Title: Hbb-bs (Beta-globin), Mus musculus

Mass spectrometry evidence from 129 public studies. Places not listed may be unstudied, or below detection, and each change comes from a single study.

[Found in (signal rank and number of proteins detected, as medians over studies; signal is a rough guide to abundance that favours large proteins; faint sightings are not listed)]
femur — rank 1 of 6200 (1 study)
bone marrow — rank 1 of 4400 (4 studies, 1 to 2)
circle of Willis — rank 1 of 4000 (1 study)
lung — rank 2 of 6300 (10 studies, middle half 1 to 3)
spleen — rank 2 of 7000 (4 studies, 1 to 16)
gonadal adipose tissue — rank 2 of 6400 (1 study)
forearm bone — rank 2 of 6400 (1 study)
pelvis — rank 2 of 6100 (1 study)
calvaria — rank 2 of 4600 (1 study)
subcutaneous white adipose tissue — rank 3 of 6100 (1 study)
thymus — rank 4 of 8000 (1 study)
lineage-negative bone marrow cells — rank 3 of 4000 (1 study)
kidney — rank 3 of 2800 (9 studies, middle half 2 to 16)
right ventricle — rank 5 of 3500 (2 studies, 2 to 8)
aorta — rank 5 of 3200 (2 studies, 3 to 7)
heart — rank 7 of 4400 (15 studies, middle half 2 to 10)
left ventricle — rank 5 of 2100 (3 studies, 2 to 9)
reticulocytes — rank 5 of 2000 (1 study)
skin — rank 11 of 5500 (2 studies, 6 to 16)
glomeruli — rank 15 of 9700 (1 study)
carotid artery — rank 3 of 300 (1 study)
kidney (Mus musculus with Mouse kidney parvovirus) — rank 9 of 2100 (1 study)
ileum — rank 13 of 3600 (2 studies, 9 to 17)
stomach — rank 20 of 7400 (2 studies, 17 to 23)
large intestine — rank 22 of 7300 (1 study)
ileum (Mus musculus with Schistosoma mansoni) — rank 9 of 1100 (1 study)
blood plasma (Mus musculus with Candida albicans) — rank 6 of 450 (1 study)
intestine — rank 25 of 7600 (3 studies, 13 to 76)
blood plasma — rank 8 of 710 (6 studies, 3 to 20)
pancreas — rank 10 of 960 (3 studies, 4 to 18)
proximal colon — rank 30 of 5900 (1 study)
quadriceps muscle — rank 29 of 4200 (2 studies, 11 to 47)
distal colon — rank 37 of 6000 (1 study)
thoracic aorta — rank 32 of 4400 (2 studies, 29 to 36)
forebrain — rank 51 of 7600 (1 study)
aortic arch — rank 22 of 1000 (2 studies, 2 to 41)
kidney tubules — rank 50 of 5600 (1 study)
colon contents — rank 4 of 32 (1 study)
synovial fluid — rank 37 of 2000 (1 study)
intestinal crypts — rank 61 of 4100 (1 study)
somatosensory cortex — rank 17 of 250 (1 study)
small intestine — rank 80 of 5200 (1 study)
periodontal ligament — rank 31 of 500 (1 study)
cecal submucosal edema — rank 73 of 2100 (1 study)
hepatocellular carcinoma tumor — rank 81 of 1100 (1 study)
skeletal muscle fibers — rank 88 of 1200 (2 studies, 76 to 99)
motor cortex — rank 120 of 2100 (1 study)
muscle — rank 76 of 840 (1 study)
dorsal root ganglion macrophages — rank 140 of 1900 (1 study)
midbrain — rank 250 of 5100 (1 study)
superior mesenteric artery — rank 220 of 2400 (1 study)
neocortex — rank 420 of 5100 (1 study)
tail tendon — rank 400 of 2300 (1 study)
bloodstream-form parasites (Trypanosoma brucei brucei with Mus musculus) — rank 630 of 5300 (1 study)
posterior presomitic mesoderm — rank 940 of 7400 (1 study)
astrocytes — rank 940 of 6200 (1 study)
small intestine epithelium — rank 860 of 4900 (1 study)
myeloid-derived suppressor cells — rank 230 of 340 (1 study)
alveolar type 2 cells — rank 800 of 3700 (1 study)
nucleus pulposus — rank 900 of 4300 (1 study)
seminal vesicle — rank 360 of 560 (1 study)
anterior presomitic mesoderm — rank 1300 of 7500 (1 study)
naive CD4+ T cells — rank 950 of 3100 (1 study)
cecal microbiota (microbial community with Mus musculus) — rank 1500 of 5900 (1 study)
somites — rank 1800 of 7500 (1 study)
hepatocytes — rank 1800 of 7100 (2 studies, 400 to 3200)
lens fiber cells — rank 1300 of 2300 (1 study)
prefrontal cortex — rank 3000 of 5600 (2 studies)
blood basophils — rank 2500 of 3700 (1 study)

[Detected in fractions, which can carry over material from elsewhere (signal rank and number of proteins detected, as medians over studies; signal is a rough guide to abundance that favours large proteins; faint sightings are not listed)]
lung, nuclear extract — rank 1 of 7400 (1 study)
kidney, nuclear extract — rank 1 of 7200 (1 study)
brain microvessels, microvascular fragments — rank 4 of 9100 (1 study)
cerebral cortex, cytosol — rank 13 of 8200 (1 study)
liver, nuclear extract — rank 19 of 6500 (1 study)
blood serum, HDL — rank 7 of 610 (1 study)
hippocampus, cytosol — rank 25 of 7800 (1 study)
skeletal muscle, soluble fraction — rank 20 of 3100 (1 study)
tail tendon, soluble fraction — rank 30 of 2600 (1 study)
gastrocnemius muscle, soluble fraction — rank 54 of 4300 (1 study)
liver, post-nuclear supernatant — rank 60 of 3800 (1 study)
spinal cord, insoluble fraction — rank 60 of 3800 (1 study)
blood serum, VLDL — rank 34 of 960 (1 study)
cerebral cortex, synaptosomes — rank 110 of 8100 (1 study)
adipocytes, extracellular vesicles — rank 57 of 1800 (1 study)
heart, integral membranes — rank 50 of 1100 (1 study)
tail tendon, high salt/SDS extract — rank 52 of 1100 (1 study)
spleen, integral membranes — rank 74 of 2200 (1 study)
brown adipose tissue, mitochondria — rank 72 of 1500 (3 studies, 71 to 75)
heart left ventricle, soluble fraction — rank 120 of 3800 (1 study)
hippocampus, synaptosomes — rank 140 of 5600 (2 studies, 89 to 200)
skeletal muscle, insoluble fraction — rank 95 of 1800 (1 study)
blood plasma, extracellular vesicles (Mus musculus with Homo sapiens with Plasmodium vivax) — rank 44 of 250 (1 study)
striatum, extracellular vesicles — rank 83 of 790 (1 study)
testis, 80S ribosomes — rank 140 of 1400 (1 study)
brain, peptide fraction (molecular weight cut-off filtrate) — rank 120 of 630 (1 study)
kidney, integral membranes — rank 220 of 1700 (1 study)
heart, mitochondria — rank 180 of 1200 (6 studies, 80 to 320)
skeletal muscle, mitochondria — rank 180 of 1000 (1 study)
pancreas, peptide fraction (molecular weight cut-off filtrate) — rank 120 of 470 (1 study)
skeletal muscle, integral membranes — rank 220 of 1100 (1 study)
urinary bladder, integral membranes — rank 300 of 1800 (1 study)
brain, mitochondria — rank 440 of 3100 (1 study)
kidney tubular epithelial cells, mitochondria — rank 300 of 1400 (1 study)
liver, mitochondria — rank 410 of 2000 (2 studies, 390 to 430)
kidney, mitochondria — rank 400 of 1600 (1 study)
intestine, integral membranes — rank 490 of 1900 (1 study)
forebrain, integral membranes — rank 540 of 1900 (1 study)

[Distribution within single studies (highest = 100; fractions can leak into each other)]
cerebellum 100, hippocampus 49, cerebral cortex 46
kidney 100, liver 77, brain 24
heart 100, lung 90, spleen 69, kidney 65, down to small intestine 1

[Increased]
5 days after Trypanosoma brucei brucei infection vs before infection, in control Black mice — blood plasma of C57BL/6 (Black) mice — 1.9× (n=4)
5 days after Trypanosoma brucei brucei infection vs before infection, in haptoglobin-knockout mice — blood plasma of haptoglobin-knockout mice — 4× (n=4)
4 weeks vs 1 week of age — brain of C57BL/6J mice — 2.1× (n=9)
smooth muscle-specific LRP1 knockout vs wild type — superior mesenteric artery of 14-week-old mice — 7.5× (n=4)

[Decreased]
high-fat diet vs regular chow diet, 6 months — aorta of Ldlr-deficient mice — 1.6× (n=4)
12 days after Trypanosoma brucei brucei infection vs before infection, in control Black mice — blood plasma of C57BL/6 (Black) mice — 3.4× (n=3)
12 days after Trypanosoma brucei brucei infection vs before infection, in haptoglobin-knockout mice — blood plasma of haptoglobin-knockout mice — 2.3× (n=3)
adenine-induced chronic kidney disease vs control diet, both vehicle-treated — blood serum of adult male C57BL/6JCrl mice — 1.9× (n=5)
FOXK1 overexpression vs empty vector, both activated with CD3/CD28 for 24 h — primary CD4+ T cells from mice transduced with a Foxk1 vector vs primary CD4+ T cells from mice transduced with an empty vector — 1.8× (n=4)
DSS-induced colitis vs healthy control — colon of adult C57BL/6 mice — 1.7× (n=2)
Lrpprc knockout vs control at 7 weeks of age — Percoll-purified mitochondria from hearts of mice — 1.7× (n=4)
wild-type Citrobacter rodentium infection vs uninfected — intestinal epithelial cells isolated from the colon of mice — 1.5× (n=2)
IMT vs vehicle, both on a chow diet — ultrapure mitochondria isolated from liver of adult male C57BL/6N mice on a chow diet — 1.6× (n=3)
4 weeks vs 1 week of age — liver of C57BL/6J mice — 2.3× (n=10)
hepatocyte Tsc1 knockout vs wild type — livers of adult female mice after 24 h fasting — 2.2× (n=4)
hepatocyte Tsc1 knockout with RagA GTP vs wild type — livers of adult female mice after 24 h fasting — 4.3× (n=4)
bleomycin-induced fibrosis at day 28 vs healthy day 0 — lung tissue of mice — 1.8× (n=4)
24 h activation with anti-CD3/CD28 vs resting, young mice — naive CD4+ T cells purified from spleens of mice — 3.1× (n=3)

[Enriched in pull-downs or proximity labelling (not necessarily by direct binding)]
PSD95 turboID vs cytosolic turboID — streptavidin pull-downs of biotinylated proteins from mouse cortical neurons — 2.1× (n=2)

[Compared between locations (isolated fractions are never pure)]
kidney vs brain — Mus musculus — 4.2× higher (n=2)
kidney vs liver, ZT4 — Mus musculus nuclear extract — 5.4× higher (n=3)
kidney vs liver, ZT7 — Mus musculus nuclear extract — 4.4× higher (n=3)
liver vs brain — Mus musculus — 3.3× higher (n=2)
lung vs liver — Mus musculus membranes — 1.9× higher (n=3)
lung vs liver, ZT7 — Mus musculus nuclear extract — 9.5× higher (n=3)
lung vs liver, ZT10 — Mus musculus nuclear extract — 5.2× higher (n=3)
type IIx vs type I fibers — myosin-heavy-chain-immunolabeled, laser-microdissected skeletal muscle fibers from soleus and tibialis anterior of wild-type mice — 2.1× lower (n=13)